## HSPA4 (Heat shock protein family A (Hsp70) member 4), Oryctolagus cuniculus [A0A5F9CZI7]

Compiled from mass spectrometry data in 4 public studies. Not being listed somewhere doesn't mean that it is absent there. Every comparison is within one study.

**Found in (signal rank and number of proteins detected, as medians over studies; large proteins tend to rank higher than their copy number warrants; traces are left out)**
heart left ventricle [no. 160 of 4300 (1 study)]
seminal plasma [no. 63 of 460 (1 study)]
liver (Oryctolagus cuniculus with Rabbit haemorrhagic disease virus) [no. 400 of 1200 (1 study)]
liver [no. 470 of 1100 (1 study)]

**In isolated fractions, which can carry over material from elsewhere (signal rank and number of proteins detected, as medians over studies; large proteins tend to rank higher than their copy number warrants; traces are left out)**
brain, extracellular vesicles [no. 88 of 1600 (1 study)]

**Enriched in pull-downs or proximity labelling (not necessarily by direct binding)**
anti-FLAG pull-downs from rabbit RK-13 cells transfected with FLAG-tagged proteins; FLAG-p23 pull-down vs FLAG-GFP pull-down: 7.3× (n=3)